# NCU04580 Vacuolar protein sorting protein Vps66, Neurospora crassa

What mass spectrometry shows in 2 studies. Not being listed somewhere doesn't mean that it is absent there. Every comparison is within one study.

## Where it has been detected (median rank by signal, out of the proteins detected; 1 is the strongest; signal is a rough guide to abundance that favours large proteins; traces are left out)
* mycelium; rank 1500 of 3600 (1 study)
* cultured cells; rank 1600 of 2800 (1 study)
* conidia; rank 2400 of 3600 (1 study)